## Adgrd1 Adhesion G-protein coupled receptor D1, Mus musculus

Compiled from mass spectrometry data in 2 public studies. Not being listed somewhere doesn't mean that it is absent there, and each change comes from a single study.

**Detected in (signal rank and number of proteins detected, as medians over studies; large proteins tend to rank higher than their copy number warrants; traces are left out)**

- nucleus pulposus [rank 2000 of 4300 (1 study)]
- visceral adipose tissue [rank 3400 of 8700 (1 study)]
- subcutaneous adipose tissue [rank 5400 of 8700 (1 study)]